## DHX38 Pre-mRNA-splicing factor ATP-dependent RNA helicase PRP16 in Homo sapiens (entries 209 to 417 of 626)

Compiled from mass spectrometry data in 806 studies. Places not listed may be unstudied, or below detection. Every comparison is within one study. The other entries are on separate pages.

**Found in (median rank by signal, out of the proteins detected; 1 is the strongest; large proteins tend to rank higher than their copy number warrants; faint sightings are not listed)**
  BT-549 cells | no. 2500 of 7000 (3 studies, 1900 to 3000)
  B-ALL cells | no. 1300 of 1800 (1 study)
  HMy2.C1R cells | no. 2600 of 7700 (1 study)
  AGS cells | no. 2400 of 6400 (2 studies, 2200 to 2600)
  MO3.13 cells | no. 1700 of 3200 (1 study)
  iPSC-derived midbrain progenitor cells | no. 2500 of 6700 (1 study)
  SaOS-2 cells | no. 2500 of 7000 (1 study)
  ventricular zone | no. 1500 of 2600 (1 study)
  iPSC-derived podocytes | no. 1800 of 3400 (1 study)
  THP-1 macrophages (Homo sapiens with Vaccinia virus) | no. 2600 of 7200 (1 study)
  A375R cells | no. 2300 of 5600 (1 study)
  bone marrow plasma cells | no. 2300 of 5900 (1 study)
  cultured cancer cells | no. 2800 of 8300 (1 study)
  bronchial epithelial cells | no. 2200 of 5500 (1 study)
  Kasumi-1 cells | no. 2000 of 4200 (3 studies, 1200 to 2500)
  synovial membrane | no. 2600 of 7000 (1 study)
  RPMI-8226 cells | no. 2400 of 6200 (2 studies, 2000 to 2800)
  iPS cells | no. 2600 of 7100 (2 studies, 2300 to 2900)
  peripheral blood mononuclear cells | no. 2400 of 6100 (4 studies, 1600 to 4100)
  RS4;11 cells | no. 2400 of 5800 (1 study)
  regulatory T cells | no. 1700 of 3100 (1 study)
  KMS-34 cells | no. 2100 of 4700 (1 study)
  MCF7-TR cells | no. 1700 of 3100 (1 study)
  BJ-5ta cells | no. 2500 of 6400 (1 study)
  LM3 cells | no. 2200 of 5300 (1 study)
  VL-17A cells | no. 2400 of 6100 (1 study)
  pluripotent stem cells | no. 2300 of 5600 (1 study)
  substantia nigra | no. 2200 of 5200 (1 study)
  skeletal muscle fibers | no. 1500 of 2400 (1 study)
  SK-N-SH cells (Homo sapiens with Severe acute respiratory syndrome coronavirus 2) | no. 2100 of 4600 (1 study)
  prostate cancer cells | no. 2800 of 8400 (2 studies, 2600 to 3100)
  BLM cells | no. 2700 of 7700 (1 study)
  PNT1A cells | no. 2300 of 5300 (1 study)
  H1299 cells | no. 2700 of 7300 (3 studies, 2500 to 3300)
  placenta barrier model | no. 2700 of 7000 (1 study)
  H1975 cells | no. 1700 of 3000 (1 study)
  HEK293T cells (Homo sapiens with Severe acute respiratory syndrome coronavirus 2) | no. 2300 of 5200 (1 study)
  Ramos cells | no. 2100 of 4500 (5 studies, 1300 to 2600)
  N/TERT-1 keratinocytes | no. 2600 of 6900 (1 study)
  Ishikawa cells | no. 2600 of 6800 (1 study)
  2-cell embryo | no. 2500 of 6100 (1 study)
  MDA-MB-231 cells | no. 2400 of 5800 (20 studies, middle half 2100 to 2700)
  neural progenitor cells | no. 2700 of 7300 (3 studies, 2700 to 3500)
  conventional CD4+ T cells | no. 1700 of 3000 (1 study)
  HEK293 Flp-In cells | no. 2900 of 8400 (1 study)
  CD4+ T cells | no. 2800 of 7700 (2 studies, 2500 to 3100)
  bladder cancer cell lines | no. 2200 of 4900 (1 study)
  bronchial epithelial cells (Homo sapiens with Severe acute respiratory syndrome coronavirus 2) | no. 2300 of 5400 (1 study)
  skin fibroblasts | no. 2200 of 4900 (4 studies, 1000 to 3600)
  MM6 cells | no. 2500 of 5900 (1 study)
  MDA-MB-415 cells | no. 2000 of 4000 (1 study)
  pancreatic neuroendocrine neoplasm | no. 2700 of 7000 (1 study)
  transplanted colon organoids | no. 2200 of 4700 (1 study)
  lymphoma cell lines | no. 3100 of 9100 (1 study)
  HAP1 cells | no. 2700 of 7100 (10 studies, middle half 1900 to 2900)
  AC16 cells (Homo sapiens with Severe acute respiratory syndrome coronavirus 2) | no. 2100 of 4400 (1 study)
  Huh1 cells | no. 2500 of 5900 (2 studies, 1600 to 3300)
  H9 embryonic stem cells | no. 2200 of 4600 (1 study)
  mesangial cells | no. 2700 of 6800 (1 study)
  bronchial epithelial cells (Homo sapiens with Severe acute respiratory syndrome-related coronavirus) | no. 2400 of 5400 (1 study)
  WM239A cells | no. 2800 of 7200 (1 study)
  SK-BR-3 cells | no. 2500 of 5700 (2 studies, 2300 to 2600)
  iPSC-derived dopaminergic neurons | no. 3100 of 8800 (1 study)
  luminal progenitor cells | no. 2500 of 5800 (1 study)
  PSN1 cells | no. 3100 of 8900 (1 study)
  HMC3 cells | no. 3000 of 8100 (2 studies, 2000 to 3900)
  AC16 cells | no. 2700 of 6500 (2 studies, 2300 to 3000)
  OCI-AML3 cells | no. 2200 of 4300 (3 studies, 1800 to 2800)
  RPTEC/TERT1 cells | no. 2100 of 4000 (1 study)
  urothelial tumoroids | no. 2000 of 3800 (1 study)
  liver sinusoidal endothelial cells | no. 2700 of 6800 (1 study)
  CHLA-266 cells | no. 1700 of 2700 (1 study)
  stem cell-derived cerebral organoids | no. 2500 of 5600 (1 study)
  hESC-derived organoids | no. 2800 of 7200 (1 study)
  A2780 cells | no. 2900 of 7300 (3 studies, 2800 to 2900)
  mobilized peripheral blood CD34+ cells | no. 3100 of 8300 (1 study)
  colon cancer cells | no. 2600 of 6100 (1 study)
  iPSC-derived endothelial cells | no. 2800 of 6700 (1 study)
  SK-MEL-2 cells | no. 2700 of 6600 (1 study)
  A431 cells | no. 3000 of 8000 (2 studies, 2700 to 3300)
  SU-DIPGXIII cells | no. 1700 of 2600 (1 study)
  DKFZ-BT66 cells | no. 2600 of 5700 (1 study)
  DKFZ-BT40 cells | no. 2600 of 5600 (1 study)
  HepAD38 cells | no. 2300 of 4400 (1 study)
  SiHa cells (Homo sapiens with Human papillomavirus type 16) | no. 2100 of 3900 (1 study)
  A549 cells (Homo sapiens with Severe acute respiratory syndrome coronavirus 2) | no. 2700 of 6000 (2 studies, 2400 to 2900)
  A549 cells | no. 2900 of 6900 (21 studies, middle half 1900 to 3200)
  iPSC-derived myoblasts | no. 2600 of 5700 (1 study)
  ACH-3P cells | no. 1800 of 2600 (1 study)
  C3A cells | no. 2000 of 3400 (1 study)
  DAOY cells | no. 2700 of 5900 (2 studies, 2600 to 2800)
  BxPC-3 cells | no. 2000 of 3400 (2 studies)
  AML cells | no. 2600 of 5800 (4 studies, 1300 to 3300)
  H460 cells | no. 2800 of 6500 (1 study)
  VCaP cells | no. 2900 of 7100 (1 study)
  SK-N-BE(2) cells | no. 2800 of 6600 (2 studies, 2400 to 3200)
  OPM-2 cells | no. 3100 of 8100 (1 study)
  BT-474 cells | no. 2700 of 5800 (4 studies, 2100 to 3500)
  iPSC-derived astrocytes | no. 2900 of 6800 (4 studies, 900 to 4300)
  143B cells | no. 2400 of 4500 (1 study)
  trophectoderm-like cells | no. 3300 of 8600 (1 study)
  SK-N-BE(2) cells (Homo sapiens with Human alphaherpesvirus 3) | no. 2600 of 5600 (1 study)
  AsPC-1 cells | no. 2600 of 5300 (2 studies)
  PC-3 cells | no. 2800 of 6300 (6 studies, 2400 to 4000)
  dermal lymphatic endothelial cells | no. 2400 of 4600 (1 study)
  LP-1 cells | no. 3200 of 8100 (1 study)
  organotypic epidermis | no. 2900 of 6700 (1 study)
  monocyte-derived mature dendritic cells (Homo sapiens with Human alphaherpesvirus 1) | no. 2200 of 3900 (1 study)
  cortical organoids | no. 2500 of 4900 (3 studies, 2400 to 2800)
  T cells | no. 2300 of 4400 (5 studies, 870 to 2900)
  MDA-MB-468 cells | no. 2900 of 6700 (3 studies, 2800 to 3600)
  RPE1 cells | no. 2300 of 4300 (2 studies, 2000 to 2700)
  cancer-associated fibroblasts | no. 2900 of 6700 (2 studies, 2300 to 3500)
  diffuse intrinsic pontine glioma cells | no. 2000 of 3300 (1 study)
  THP-1 macrophages | no. 2600 of 5200 (4 studies, 2200 to 3400)
  T47D cells | no. 2700 of 5700 (4 studies, 2500 to 3000)
  HUVEC | no. 3100 of 7500 (4 studies, 2400 to 3500)
  22Rv1 cells | no. 2700 of 5600 (6 studies, 1800 to 4200)
  glioblastoma stem cells | no. 2100 of 3400 (1 study)
  intermediate monocytes | no. 2300 of 4100 (1 study)
  endothelial cells | no. 2400 of 4300 (1 study)
  skin tumor | no. 2900 of 6500 (1 study)
  451Lu cells | no. 2300 of 4000 (1 study)
  KARPAS-45 cells | no. 2100 of 3400 (1 study)
  skin | no. 2600 of 5200 (3 studies, 2000 to 3700)
  RCC4 cells | no. 2900 of 6300 (1 study)
  neural stem cells | no. 3300 of 8400 (2 studies, 3100 to 3500)
  iPSC-derived microglia | no. 3000 of 6700 (2 studies, 2200 to 3700)
  hepatocytes | no. 2600 of 5200 (1 study)
  kidney organoids | no. 2100 of 3500 (1 study)
  SW48 cells | no. 2100 of 3400 (1 study)
  midbrain organoids | no. 2900 of 6300 (1 study)
  BT40 cells | no. 2500 of 4600 (1 study)
  SK-OV-3 cells | no. 2400 of 4400 (2 studies, 2200 to 2600)
  MDA-MB-231-LM2 cells | no. 2700 of 5600 (1 study)
  HPB-ALL cells | no. 2100 of 3200 (1 study)
  HFF-1 cells | no. 3100 of 7200 (2 studies, 2600 to 3600)
  breast | no. 3000 of 6600 (2 studies, 2300 to 3600)
  articular chondrocytes | no. 3100 of 7200 (1 study)
  JHOC-5 cells | no. 3000 of 6900 (2 studies, 2900 to 3200)
  telencephalic organoids | no. 2800 of 5900 (1 study)
  SK-MEL-239 cells | no. 2500 of 4700 (1 study)
  THP-1 cells (Homo sapiens with Semliki Forest virus) | no. 2600 of 4900 (1 study)
  Caki-1 cells | no. 2100 of 3400 (1 study)
  CD3+ T cells | no. 2100 of 3100 (1 study)
  COR-L24 cells | no. 3400 of 8500 (1 study)
  KM12SM cells | no. 3000 of 6700 (1 study)
  Jurkat cells | no. 3000 of 6700 (12 studies, middle half 2700 to 3400)
  tumor pericytes | no. 2800 of 5600 (1 study)
  leukemic stem/progenitor cells | no. 3300 of 7800 (1 study)
  Burkitt lymphoma tumor | no. 2600 of 4900 (1 study)
  WPMY-1 cells | no. 2100 of 3100 (1 study)
  keratinocytes | no. 2400 of 4100 (4 studies, 1600 to 2500)
  LS174T cells | no. 2600 of 4700 (2 studies, 2400 to 2700)
  HSC-6 cells | no. 2100 of 3200 (1 study)
  MAST109 cells | no. 3500 of 8700 (1 study)
  spleen | no. 2100 of 3200 (1 study)
  KM12C cells | no. 3100 of 6800 (1 study)
  LOUCY cells | no. 2300 of 3600 (1 study)
  SUP-T1 cells | no. 2100 of 3100 (1 study)
  HPAC cells | no. 2900 of 6100 (1 study)
  N/TERT keratinocytes | no. 2600 of 4700 (1 study)
  gastric cancer cell lines | no. 3300 of 7500 (1 study)
  neuroblastoma cells | no. 2300 of 3800 (1 study)
  OKF6/TERT1 cells | no. 2400 of 4100 (1 study)
  EBC-1 cells | no. 3200 of 7100 (1 study)
  synovial fibroblasts | no. 2900 of 6000 (1 study)
  exocrine pancreas | no. 2900 of 5800 (2 studies, 2000 to 3800)
  OV81.2 cells | no. 3200 of 7200 (1 study)
  pancreatic stellate cells | no. 2500 of 4200 (1 study)
  induced regulatory T cells | no. 2300 of 3500 (1 study)
  monocytes | no. 2400 of 3900 (1 study)
  MKL-1 cells (Homo sapiens with Merkel cell polyomavirus) | no. 2400 of 3900 (1 study)
  HPNE cells | no. 2700 of 4900 (1 study)
  PEER cells | no. 2200 of 3400 (1 study)
  monocyte-derived mature dendritic cells (Homo sapiens with Human alphaherpesvirus 2) | no. 2400 of 3900 (1 study)
  HT-29 cells | no. 3300 of 7500 (5 studies, 1400 to 4500)
  U251 cells | no. 3200 of 6600 (2 studies, 3000 to 3300)
  P12-ICHIKAWA cells | no. 2200 of 3300 (1 study)
  SW480 cells | no. 3200 of 6900 (7 studies, 1700 to 4500)
  NCI-H1650 cells | no. 2200 of 3300 (1 study)
  trophoblast stem cells | no. 2800 of 5200 (2 studies, 2500 to 3100)
  OVCAR-3 cells | no. 3600 of 8700 (2 studies, 3400 to 3800)
  umbilical vein endothelial cells | no. 3000 of 5900 (3 studies, 1800 to 3400)
  blood neutrophils | no. 2400 of 3900 (2 studies, 1800 to 3100)
  MOLT-16 cells | no. 2300 of 3400 (1 study)
  H441 cells | no. 3400 of 7700 (2 studies, 3400 to 3500)
  esophagus | no. 3000 of 5900 (2 studies, 2800 to 3200)
  PeTa cells | no. 2400 of 3700 (1 study)
  AMO-1 cells | no. 2400 of 3900 (2 studies, 1500 to 3300)
  MV4-11 cells | no. 3200 of 6700 (5 studies, 2000 to 3800)
  ECRF24 cells | no. 2200 of 3300 (1 study)
  MFM223 and MDA-MB-231 cells | no. 3300 of 6900 (1 study)
  activated CD4+ T cells | no. 2300 of 3400 (1 study)
  macrophages | no. 2500 of 3900 (1 study)
  colon organoids | no. 2900 of 5400 (2 studies, 2000 to 3800)
  MelJuSo cells | no. 2800 of 5000 (2 studies, 2000 to 3600)
  ACHN cells | no. 2300 of 3400 (1 study)
  peripheral blood leukocytes | no. 2500 of 4100 (1 study)
  BeWo b30 cells | no. 2500 of 4000 (1 study)
  H4 cells | no. 2900 of 5100 (1 study)
  ovarian tumor | no. 3400 of 7300 (3 studies, 3200 to 3800)
  MEG-01 cells | no. 3400 of 7300 (2 studies, 3300 to 3600)
  prostate cancer organoids | no. 3400 of 7100 (1 study)
  nasal epithelium ALI culture | no. 2600 of 4300 (1 study)
  brain endothelial cells | no. 3700 of 8500 (1 study)
  MCF10A cells | no. 3300 of 6800 (6 studies, 940 to 4600)
  LPS141 cells | no. 3300 of 6600 (1 study)
  Mast97 cells | no. 3800 of 8700 (1 study)